Quinic acid

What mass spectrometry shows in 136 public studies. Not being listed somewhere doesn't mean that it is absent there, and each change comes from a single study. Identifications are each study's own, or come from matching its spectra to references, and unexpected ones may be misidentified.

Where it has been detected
  blood plasma (Homo sapiens)  26 studies
  feces (Homo sapiens)  10 studies
  blood serum (Homo sapiens)  9 studies
  urine (Homo sapiens)  7 studies
  blood plasma (Mus musculus)  4 studies
  leaf (Lactuca sativa)  3 studies
  feces (Mus musculus)  3 studies
  cecal contents (Mus musculus)  3 studies
  blood serum (Mus musculus)  3 studies
  feces (microbial community with Homo sapiens)  3 studies
  cerebrospinal fluid (Homo sapiens)  2 studies
  saliva (Homo sapiens)  2 studies
  embryo (Hordeum vulgare)  2 studies
  small intestine contents (Mus musculus)  2 studies
  cecal contents (Mus musculus with Clostridium sporogenes)  2 studies
  feces (Mus musculus with Clostridium sporogenes)  2 studies
  cecum (Mus musculus)  2 studies
  leaf (Oryza sativa)  2 studies
  leaf (Zea mays)  2 studies
  cultured cells (Acinetobacter johnsonii)  1 study
  cultured cells (Acinetobacter radioresistens)  1 study
  plant tissue (Aconitum carmichaelii)  1 study
  whole animal (Aphaenogaster picea)  1 study
  seedling (Arabidopsis thaliana)  1 study
  shoot (Arabidopsis thaliana)  1 study
  plant tissue (Arundina graminifolia)  1 study
  plant tissue (Bergenia purpurascens)  1 study
  plant tissue (Broussonetia papyrifera)  1 study
  whole animal (Caenorhabditis elegans)  1 study
  L1 larva (Caenorhabditis elegans)  1 study
  several tissues (Callistemon rigidus)  1 study
  dark tea (Camellia sinensis)  1 study
  plant tissue (Camellia sinensis)  1 study
  fermented tea (Camellia sinensis with Eurotium cristatum)  1 study
  cultured cells (Candida albicans)  1 study
  duodenum (Canis lupus familiaris)  1 study
  ileum (Canis lupus familiaris)  1 study
  colon (Canis lupus familiaris)  1 study
  rectum (Canis lupus familiaris)  1 study
  blood serum (Canis lupus familiaris)  1 study
  feces (Canis lupus familiaris)  1 study
  multiple tissues (Canna indica)  1 study
  blood plasma (Capra hircus)  1 study
  edible part (Capsicum annuum)  1 study
  plant tissue (Clematis chinensis)  1 study
  plant tissue (Coffea arabica)  1 study
  plant tissue (Coptis chinensis)  1 study
  fruit (Cormus domestica)  1 study
  mother bulb (Corydalis yanhusuo)  1 study
  son bulb (Corydalis yanhusuo)  1 study
  mixed tissues (Crataegus pinnatifida)  1 study
  plant tissue (Cycas revoluta)  1 study
  root (Cynodon transvaalensis with Belonolaimus longicaudatus)  1 study
  edible part (Daucus carota)  1 study
  fruit (Eriobotrya japonica)  1 study
  mixed tissues (Ficus carica)  1 study
  plant tissue (Forsythia viridissima)  1 study
  edible part (Fragaria x ananassa)  1 study
  fruit (Fragaria x ananassa)  1 study
  plant tissue (Gardenia jasminoides)  1 study
  latex (Hevea brasiliensis)  1 study
  scalp (Homo sapiens)  1 study
  pancreatic cyst fluid (Homo sapiens)  1 study
  breast milk (Homo sapiens)  1 study
  blood serum (Homo sapiens with Plasmodium falciparum)  1 study
  feces (Homo sapiens with microbial community)  1 study
  jejunum lumen (Homo sapiens)  1 study
  liver (Homo sapiens)  1 study
  blood (Homo sapiens)  1 study
  thyroid (Homo sapiens)  1 study
  rectal tumor (Homo sapiens)  1 study
  red blood cells (Homo sapiens)  1 study
  A549 cells (Homo sapiens)  1 study
  vitreous humor (Homo sapiens)  1 study
  clear cell renal cell carcinoma (Homo sapiens)  1 study
  kidney (Homo sapiens)  1 study
  shoot (Hordeum vulgare)  1 study
  plant tissue (Hypericum longistylum)  1 study
  plant tissue (Ilex latifolia)  1 study
  plant tissue (Illicium henryi)  1 study
  plant tissue (Juncus setchuensis)  1 study
  edible part (Lactuca sativa)  1 study
  whole plant (Leonurus japonicus)  1 study
  plant tissue (Lycium chinense)  1 study
  plant tissue (Lygodium japonicum)  1 study
  edible part (Malus domestica)  1 study
  fruit (Malus domestica)  1 study
  pupa (Megachile rotundata)  1 study
  cecal contents (Mesocricetus auratus)  1 study
  several tissues (Michelia maudiae)  1 study
  bone marrow (Mus musculus)  1 study
  feces (Mus musculus with Bacteroides acidifaciens)  1 study
  feces (Mus musculus with Clostridia)  1 study
  cecal contents (Mus musculus with Clostridioides difficile)  1 study
  blood serum (Mus musculus with Pseudomonas aeruginosa)  1 study
  kidney cortex (Mus musculus)  1 study
  urine (Mus musculus)  1 study
  cecal contents (Mus musculus with Bacteroides thetaiotaomicron with Clostridium sporogenes with Escherichia coli)  1 study
  cecal contents (Mus musculus with Bacteroides thetaiotaomicron with Clostridium sporogenes with Escherichia coli with Clostridioides difficile)  1 study
  urine (Mus musculus with Bacteroides thetaiotaomicron)  1 study
  urine (Mus musculus with Clostridium sporogenes)  1 study
  urine (Mus musculus with Anaerostipes sp.)  1 study
  urine (Mus musculus with Citrobacter portucalensis)  1 study
  cecal contents (Mus musculus with Bacteroides thetaiotaomicron)  1 study
  feces (Mus musculus with Bacteroides thetaiotaomicron)  1 study
  feces (Mus musculus with Anaerostipes sp.)  1 study
  feces (Mus musculus with Citrobacter portucalensis)  1 study
  blood plasma (Mus musculus with Plasmodium chabaudi)  1 study
  cecum (Mus musculus with Escherichia coli)  1 study
  cecum (Mus musculus with microbial community)  1 study
  hypothalamus neurons (Mus musculus)  1 study
  cecal contents (Mus musculus with Eggerthella lenta)  1 study
  large intestine contents (Mus musculus)  1 study
  large intestine contents (Mus musculus with Eggerthella lenta)  1 study
  small intestine contents (Mus musculus with Eggerthella lenta)  1 study
  colon contents (Mus musculus)  1 study
  colon mucosa (Mus musculus)  1 study
  spleen (Mus musculus)  1 study
  bladder (Mus musculus)  1 study
  kidney (Mus musculus)  1 study
  lung (Mus musculus)  1 study
  plant tissue (Nerium oleander)  1 study
  leaf (Nicotiana benthamiana)  1 study
  leaf (Nicotiana tabacum)  1 study
  leaf (Nicotiana tabacum with Cucumber mosaic virus)  1 study
  several tissues (Nyssa sinensis)  1 study
  grain (Oryza sativa)  1 study
  whole plant (Oryza sativa)  1 study
  several tissues (Osmanthus fragrans)  1 study
  rumen fluid (Ovis aries)  1 study
  leaf (Panicum maximum)  1 study
  plant tissue (Persicaria chinensis)  1 study
  plant tissue (Phyllostachys edulis)  1 study
  plant tissue (Platycodon grandiflorus)  1 study
  plant tissue (Pleuropterus multiflorus)  1 study
  leaf (Populus tremula x Populus tremuloides)  1 study
  fruit (Prunus armeniaca)  1 study
  plant tissue (Prunus persica)  1 study
  edible part (Prunus persica)  1 study
  edible part (Pyrus communis)  1 study
  acorn (Quercus ilex)  1 study
  leaf (Quercus ilex)  1 study
  root (Quercus ilex)  1 study
  heart (Rattus norvegicus)  1 study
  liver (Rattus norvegicus)  1 study
  blood serum (Rattus norvegicus)  1 study
  blood plasma (Rattus norvegicus)  1 study
  plant tissue (Robinia pseudoacacia)  1 study
  plant tissue (Rosa multiflora)  1 study
  plant tissue (Rostellularia procumbens)  1 study
  plant tissue (Salix chienii)  1 study
  plant tissue (Schisandra chinensis)  1 study
  adult female worms (Schistosoma mansoni)  1 study
  ovary (Solanum lycopersicum)  1 study
  leaf (Solanum lycopersicum)  1 study
  root (Solanum lycopersicum)  1 study
  seedling (Solanum lycopersicum)  1 study
  stem (Solanum lycopersicum)  1 study
  seed (Solanum lycopersicum with Solanum pimpinellifolium)  1 study
  edible part (Solanum lycopersicum)  1 study
  fruit (Solanum lycopersicum)  1 study
  plant tissue (Solanum nigrum)  1 study
  plant tissue (Stachyurus yunnanensis)  1 study
  plant tissue (Stemona japonica)  1 study
  mixed tissues (Syzygium hancei)  1 study
  plant tissue (Tamarindus indica)  1 study
  mixed tissues (Taxus wallichiana)  1 study
  mixed tissues (Toxicodendron succedaneum)  1 study
  flag leaf (Triticum aestivum)  1 study
  wine (Vitis vinifera)  1 study
  endosperm (Zea mays)  1 study
  kernel (Zea mays)  1 study
  shoot (Zea mays)  1 study
  small intestine contents (microbial community with Mus musculus)  1 study
  wood (microbial community)  1 study
  dental plaque (microbial community with Homo sapiens)  1 study
  feces (microbial community with Canis lupus familiaris)  1 study

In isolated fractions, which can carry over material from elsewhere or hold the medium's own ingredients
  cultured cells, culture medium (Acinetobacter johnsonii)  1 study
  cultured cells, culture medium (Acinetobacter radioresistens)  1 study
  egg, polar extract (Apis mellifera)  1 study
  breast milk, fat fraction (Homo sapiens)  1 study
  breast milk, skim fraction (Homo sapiens)  1 study
  cultured cells, culture medium (Veillonella parvula)  1 study

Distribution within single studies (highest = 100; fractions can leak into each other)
  Canis lupus familiaris: rectum 100, colon 29, ileum 16, duodenum 8
  Quercus ilex: leaf 100, acorn 59, root 35

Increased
  doxycycline (endogenous NRF2 knockdown, full-length NRF2 rescue) vs no doxycycline — human A549 lung cancer cells with doxycycline-inducible NRF2 shRNA and shRNA-resistant full-length NRF2 — 1.6x (n=4)
  former smokers vs never smokers — blood plasma of adults aged 40-80 years from the SPIROMICS cohort — 1.7x (n=57)
  former smokers vs never smokers — blood plasma of older adults from the COPDGene cohort — 2x (n=65)
  metronidazole vs untreated — serum of C57BL/6J mice bearing orthotopic PDAC tumors — 9.1x (n=5)
  streptomycin treatment vs untreated — cecal contents of adult C57BL/6 mice — quantified only in Cecum streptomycin (n=4)
  amoxicillin vs vehicle — luminal contents of the cecum of C57BL/6 mice — 4.8x (n=6)
  age 24 months vs birth — feces of infants and young children — 2.7x (n=40)
  maturity period vs expansion period — mother bulbs of field-grown Corydalis yanhusuo — 1.5x (n=3)
  Ky-2 plus NaCl vs NaCl alone, 10 h — whole seedlings of Arabidopsis thaliana Col-0 grown in liquid culture — 3.5x (n=6)
  Ky-2 plus NaCl vs NaCl alone, 24 h — whole seedlings of Arabidopsis thaliana Col-0 grown in liquid culture — 3.1x (n=5)
  streptomycin treatment vs untreated — lower small intestine contents of adult C57BL/6 mice — 2.9x (n=4)
  maturity period vs expansion period — son bulbs of field-grown Corydalis yanhusuo — 2x (n=3)

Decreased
  high-dose glucagon infusion 71 h vs before infusion — blood plasma of healthy adults with overweight or obesity — 1.6x (n=10)
  4-day vegetarian diet vs habitual omnivorous diet — blood plasma of healthy omnivorous adult women — 3.7x (n=35)
  30 h after C. difficile challenge vs before challenge — cecal content of cefoperazone-treated adult C57BL/6 mice — 3.7x (n=7)
  conventional microbiota vs germ-free — cecal contents of adult male Swiss Webster mice — 6.4x (n=3)
  restraint stress (collected immediately) vs naive — caecal contents of adult male conventional C57BL/6J mice — 2.5x (n=7)
  fiber-rich vs fiber-free diet, both colonized with 14SM — cecal contents of BALB/c mice colonized with a 14-member synthetic human gut microbiota — quantified only in 14SM fiber-free (n=4)
  14SM colonization vs germ-free, both on fiber-free diet — cecal contents of BALB/c mice colonized with a 14-member synthetic human gut microbiota vs cecal contents of germ-free BALB/c mice — 4.2x (n=4)
  14SM colonization vs germ-free, both on fiber-rich diet — cecal contents of BALB/c mice colonized with a 14-member synthetic human gut microbiota vs cecal contents of germ-free BALB/c mice — quantified only in GF fiber-rich (n=4)
  Escherichia coli colonization vs germ-free — feces of germ-free C57BL/6 mice — quantified only in germ-free (n=3)
  exclusive enteral nutrition diet vs omnivore diet — stool of healthy adult volunteers — 13x (n=10)
  conventional microbiota vs germ-free — feces of adult male Swiss Webster mice — 6.6x (n=3)
  Anaerostipes sp. mono-colonization vs germ-free — feces of adult male Swiss Webster mice — 4.4x (n=8)
  Citrobacter portucalensis mono-colonization vs germ-free — feces of adult male Swiss Webster mice — 2.5x (n=8)
  Altered Schaedler Flora colonization vs germ-free — feces of adult C57BL/6 mice — 1.6x (n=7)
  specific-pathogen-free microbiota vs germ-free — feces of adult C57BL/6 mice — 9.3x (n=6)
  high temperature vs control temperature, 7 days — flag leaves of bread wheat cultivar Sonalika — 2.3x (n=6)
  high temperature vs control temperature, 7 days — flag leaves of stay-green bread wheat genotype — 2.2x (n=6)
  high temperature vs control temperature, 10 days — flag leaves of stay-green bread wheat genotype — 2.1x (n=6)
  drought for 14 days vs well-watered, wild type — rosette leaves of 3-week-old Arabidopsis thaliana Col-0 (DR5 line) plants — 5.8x (n=5)
  2.0% PEG6000 vs no PEG6000 in wild type — leaves of in vitro cultured hybrid aspen T89 shoots — 6.1x (n=5)
  24 h vs 2 min after shift from high CO2 to ambient air, cytGLYK line — shoots of 2-week-old Arabidopsis thaliana Col plants grown under high CO2 — 5.1x (n=3)
  conventional microbiota vs germ-free — urine of adult male Swiss Webster mice — 3.8x (n=3)
  4-day vegetarian diet vs habitual omnivorous diet — urine of healthy omnivorous adult women — 3.7x (n=35)
  last week before death vs more than 12 weeks before death — urine of patients with lung cancer — 3.9x (n=26)

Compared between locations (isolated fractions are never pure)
  colon vs ileum — intestinal contents of healthy adult dogs — 3.4x higher (n=6)
  leaf vs acorn — Quercus ilex — 2.3x higher (n=3)
  root vs leaf — Quercus ilex — 3.3x lower (n=3)